## RPL10A, Large ribosomal subunit protein uL1 in Candida albicans [Q9UVJ4]

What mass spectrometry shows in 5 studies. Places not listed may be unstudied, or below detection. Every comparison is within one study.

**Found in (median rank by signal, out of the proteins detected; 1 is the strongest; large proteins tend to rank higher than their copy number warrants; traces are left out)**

  cultured cells | #50 of 3600 (3 studies, 50 to 66)
  bone marrow-derived macrophages (Mus musculus with Candida albicans) | #270 of 9300 (1 study)

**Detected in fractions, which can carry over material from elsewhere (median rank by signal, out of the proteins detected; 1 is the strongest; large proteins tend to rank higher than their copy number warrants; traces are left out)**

  cultured cells, mitochondria | #480 of 2000 (1 study)